== MSC3 Meiotic sister-chromatid recombination protein 3 in Saccharomyces cerevisiae ==

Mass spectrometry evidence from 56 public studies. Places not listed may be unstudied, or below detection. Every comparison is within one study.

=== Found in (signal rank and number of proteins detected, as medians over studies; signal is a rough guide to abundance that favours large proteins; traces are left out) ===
* colonies [no. 1300 of 2500 (1 study)]
* cultured cells [no. 1600 of 3700 (44 studies, middle half 1200 to 2000)]

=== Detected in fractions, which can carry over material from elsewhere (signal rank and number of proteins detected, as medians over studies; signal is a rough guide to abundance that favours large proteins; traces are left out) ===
* cultured cells, ER membranes, Rtn1 immunoisolation [no. 140 of 1600 (1 study)]
* cultured cells, carbonate-washed membranes [no. 220 of 2900 (1 study)]
* cultured cells, crude membranes [no. 470 of 3500 (1 study)]
* cultured cells, 1,000 g pellet [no. 860 of 3900 (1 study)]
* cultured cells, chromatin [no. 1100 of 4300 (2 studies, 830 to 1300)]
* cultured cells, 3,000 g pellet [no. 1000 of 3900 (1 study)]

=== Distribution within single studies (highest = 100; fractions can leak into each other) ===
* fractions of cultured cells: ER membranes, Rtn1 immunoisolation 100, carbonate-washed membranes 36, crude membranes 19, whole 9
* fractions of cultured cells: 1,000 g pellet 100, 3,000 g pellet 77, 6,000 g pellet 22, cytosol 14, down to 24,000 g pellet 2

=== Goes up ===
* Saccharomyces cerevisiae cells; 37 °C for 60 min vs 25 °C, wild type: 2.6-fold (n=3)
* haploid Saccharomyces cerevisiae cells grown in SCD medium; prior heat shock vs no heat shock, 20 h glucose starvation: 1.8-fold (n=4)

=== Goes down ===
* Saccharomyces cerevisiae cells; Hsf1 depletion with Msn2/Msn4 deletion vs wild type, at 37 °C for 60 min: 1.7-fold (n=3)
* Saccharomyces cerevisiae anchor-away strain cells; Hsf1 depletion with Msn2/Msn4 deletion vs control strain, at 42 °C for 30 min: 1.7-fold (n=3)
* Saccharomyces cerevisiae cells; 2 h recovery vs YPE growth, wild type: 1.7-fold (n=3)
* Saccharomyces cerevisiae W303-derived yeast cells; atg13 deletion vs wild type, both under nitrogen starvation: 1.8-fold (n=3)
* Saccharomyces cerevisiae W303-derived yeast cells; atg13 pho81 double deletion vs wild type, both under nitrogen starvation: 1.6-fold (n=3)
* clarified lysate of Saccharomyces cerevisiae BY4742 cells from log-phase culture; desiccated and rehydrated soluble fraction vs total lysate: 1.6-fold (n=3)

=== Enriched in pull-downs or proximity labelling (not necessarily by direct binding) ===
* pull-downs with DNA baits from soluble protein extracts of wild-type Saccharomyces cerevisiae cells; telomeric DNA bait vs control DNA bait pull-down: quantified only in telomere bait (n=4)
* pull-downs with DNA baits from soluble protein extracts of telomerase-negative (tlc1) Saccharomyces cerevisiae cells at senescence; telomeric DNA bait vs control DNA bait pull-down: 34-fold (n=4)
* Xrn1-TAP affinity purifications from Saccharomyces cerevisiae (BY4741 background) vs total cell extracts of Saccharomyces cerevisiae Xrn1-TAP strain (BY4741 background); Xrn1-TAP eluate vs total cell extract, post-diauxic shift: quantified only in Xrn1-TAP eluate (n=3)
* TAP pull-downs from Saccharomyces cerevisiae BY4741 cells grown in YPD; Prp43-TAP pull-down vs untagged control pull-down: 5.3-fold (n=4)
* GFP-Trap pull-downs from baker's yeast cells; Pwp2-GFP pull-down vs GFP alone, both with empty vector: 2.3-fold (n=4)

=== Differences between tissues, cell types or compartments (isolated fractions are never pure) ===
* Saccharomyces cerevisiae cells expressing Elo3 bait grown in SCD complete medium; Elo3-isolated ER membranes vs whole cell lysate: 1.5-fold lower (n=3)
* Saccharomyces cerevisiae cells expressing Rtn1 bait grown in SCD complete medium; Rtn1-isolated ER membranes vs whole cell lysate: 1.6-fold lower (n=3)

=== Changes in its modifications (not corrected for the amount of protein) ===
* S102 and/or S105 phosphorylation (Q05812): Saccharomyces cerevisiae BY4741 cells; starvation vs exponential growth: 1.7-fold lower (n=2)
* S123 phosphorylation (Q05812): Saccharomyces cerevisiae cells grown in SD medium; 8 days of starvation vs exponential growth, both untreated: 4.3-fold higher (n=3)
* S130 phosphorylation (Q05812): Saccharomyces cerevisiae BY4741 cells; starvation vs exponential growth: 2-fold lower (n=2)
* S151 phosphorylation (Q05812): Saccharomyces cerevisiae cells grown in SD medium; 8 days of starvation vs exponential growth, both untreated: 2.3-fold higher (n=3)
* S151 phosphorylation (Q05812): Saccharomyces cerevisiae BY4741 cells; starvation vs exponential growth: 3.2-fold higher (n=2)
* S155 phosphorylation (Q05812): Saccharomyces cerevisiae BY4741 cells; starvation vs exponential growth: 2-fold higher (n=2)
* S363 phosphorylation (Q05812): Saccharomyces cerevisiae cells grown in SD medium; 8 days of starvation vs exponential growth, both untreated: 2.5-fold higher (n=3)
* S363 phosphorylation (Q05812): Saccharomyces cerevisiae BY4741 cells; starvation vs exponential growth: 3.2-fold higher (n=2)
* S367 phosphorylation (Q05812): Saccharomyces cerevisiae cells grown in SD medium; 8 days of starvation vs exponential growth, both untreated: quantified only in day 8 untreated (n=3)
* S389 phosphorylation (Q05812): Saccharomyces cerevisiae cells grown in synthetic dextrose complete medium; rapamycin for 1 h vs untreated, in npr1 deletion cells: 1.7-fold higher (n=3)
* S389 phosphorylation (Q05812): Saccharomyces cerevisiae cells grown in SD medium; 8 days of starvation vs exponential growth, both untreated: 25-fold lower (n=3)
* S389 phosphorylation (Q05812): Saccharomyces cerevisiae cells grown in SD medium; heat shock vs exponential growth, both untreated: quantified only in exponential untreated (n=3)
* S389 phosphorylation (Q05812): Saccharomyces cerevisiae wild-type cells grown in synthetic dextrose complete medium; nitrogen starvation vs exponential growth, wild type: 1.9-fold higher (n=6)
* S390 phosphorylation (Q05812): Saccharomyces cerevisiae cells grown in SD medium; 8 days of starvation vs exponential growth, both untreated: 3.3-fold lower (n=3)
* S390 phosphorylation (Q05812): Saccharomyces cerevisiae BY4741 cells; starvation vs exponential growth: quantified only in Exponential (n=2)
* S392 phosphorylation (Q05812): Saccharomyces cerevisiae cells grown in SD medium; 8 days of starvation vs exponential growth, both untreated: 10-fold higher (n=3)
* S392 phosphorylation (Q05812): Saccharomyces cerevisiae wild-type cells grown in synthetic dextrose complete medium; nitrogen starvation vs exponential growth, wild type: 1.6-fold higher (n=6)
* S392 phosphorylation (Q05812): Saccharomyces cerevisiae BY4741 cells; starvation vs exponential growth: 6.2-fold higher (n=2)
* S402 phosphorylation (Q05812): Saccharomyces cerevisiae wild-type cells grown in synthetic dextrose complete medium; nitrogen starvation vs exponential growth, wild type: 2.4-fold higher (n=6)
* S450 phosphorylation (Q05812): Saccharomyces cerevisiae wild-type cells grown in synthetic dextrose complete medium; nitrogen starvation vs exponential growth, wild type: 1.7-fold lower (n=6)
* S46 phosphorylation (Q05812): Saccharomyces cerevisiae cells grown in SD medium; heat shock vs exponential growth, both untreated: quantified only in exponential untreated (n=3)
* S46 phosphorylation (Q05812): Saccharomyces cerevisiae wild-type cells grown in synthetic dextrose complete medium; nitrogen starvation vs exponential growth, wild type: 1.8-fold higher (n=6)
* S46 phosphorylation (Q05812): Saccharomyces cerevisiae BY4741 cells; starvation vs exponential growth: quantified only in Exponential (n=2)
* S53 phosphorylation (Q05812): Saccharomyces cerevisiae cells grown in SD medium; 8 days of starvation vs exponential growth, both untreated: quantified only in day 8 untreated (n=3)
* S55 phosphorylation (Q05812): Saccharomyces cerevisiae cells grown in SD medium; 8 days of starvation vs exponential growth, both untreated: quantified only in day 8 untreated (n=3)
* S55 phosphorylation (Q05812): Saccharomyces cerevisiae BY4741 cells; starvation vs exponential growth: 2.1-fold higher (n=2)
* S57 phosphorylation (Q05812): Saccharomyces cerevisiae cells grown in SD medium; heat shock vs exponential growth, both untreated: 2.7-fold lower (n=3)
* S60 phosphorylation (Q05812): Saccharomyces cerevisiae cells grown in SD medium; 8 days of starvation vs exponential growth, both untreated: 8.9-fold lower (n=3)
* S60 phosphorylation (Q05812): Saccharomyces cerevisiae cells grown in SD medium; heat shock vs exponential growth, both untreated: 3-fold lower (n=3)
* S60 phosphorylation (Q05812): Saccharomyces cerevisiae BY4741 cells; starvation vs exponential growth: 2.6-fold lower (n=2)
* S64 phosphorylation (Q05812): Saccharomyces cerevisiae cells grown in SD medium; 8 days of starvation vs exponential growth, both untreated: 3.8-fold lower (n=3)
* S64 phosphorylation (Q05812): Saccharomyces cerevisiae cells grown in SD medium; heat shock vs exponential growth, both untreated: 4.2-fold lower (n=3)
* S64 phosphorylation (Q05812): Saccharomyces cerevisiae BY4741 cells; starvation vs exponential growth: 3.4-fold lower (n=2)
* S648 phosphorylation (Q05812): Saccharomyces cerevisiae BY4741 cells; starvation vs exponential growth: 2.5-fold lower (n=2)
* S658 phosphorylation (Q05812): Saccharomyces cerevisiae cells grown in SD medium; heat shock vs exponential growth, both untreated: quantified only in heat shock untreated (n=3)
* S660 phosphorylation (Q05812): Saccharomyces cerevisiae cells grown in SD medium; 8 days of starvation vs exponential growth, both untreated: 4-fold lower (n=3)
* S660 phosphorylation (Q05812): Saccharomyces cerevisiae BY4741 cells; starvation vs exponential growth: 5-fold lower (n=2)
* S80 phosphorylation (Q05812): Saccharomyces cerevisiae cells grown in SD medium; 8 days of starvation vs exponential growth, both untreated: 3.8-fold lower (n=3)
* S80 phosphorylation (Q05812): Saccharomyces cerevisiae BY4741 cells; starvation vs exponential growth: 2.4-fold higher (n=2)
* S83 phosphorylation (Q05812): Saccharomyces cerevisiae BY4741 cells; starvation vs exponential growth: 2.5-fold higher (n=2)
* T50 phosphorylation (Q05812): Saccharomyces cerevisiae cells grown in SD medium; heat shock vs exponential growth, both untreated: quantified only in exponential untreated (n=3)
* T573 phosphorylation (Q05812): Saccharomyces cerevisiae cells grown in synthetic dextrose complete medium; rapamycin for 1 h vs untreated, in npr1 deletion cells: 2.2-fold higher (n=3)
* T573 phosphorylation (Q05812): W303 Saccharomyces cerevisiae cells synchronized in G1 with alpha factor and released; nocodazole mitotic arrest (90 min) vs early S-phase (30 min) after release from G1: 1.6-fold lower (n=3)
* T573 phosphorylation (Q05812): Saccharomyces cerevisiae wild-type cells grown in synthetic dextrose complete medium; nitrogen starvation vs exponential growth, wild type: 1.8-fold lower (n=6)